Enhancer of mRNA-decapping protein 3 (EDC3), Sus scrofa

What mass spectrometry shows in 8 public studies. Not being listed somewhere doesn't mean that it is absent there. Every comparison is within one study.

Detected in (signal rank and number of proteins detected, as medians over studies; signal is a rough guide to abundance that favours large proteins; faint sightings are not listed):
* granulosa cells [no. 2000 of 4300 (1 study)]
* pancreatic ductal organoids [no. 3100 of 8300 (1 study)]
* anterior pituitary cells [no. 2800 of 6400 (1 study)]
* liver [no. 3200 of 5600 (1 study)]
* endometrium [no. 3400 of 5100 (1 study)]
* lung [no. 4000 of 6100 (1 study)]
* pancreas [no. 4200 of 6500 (2 studies, 4000 to 4300)]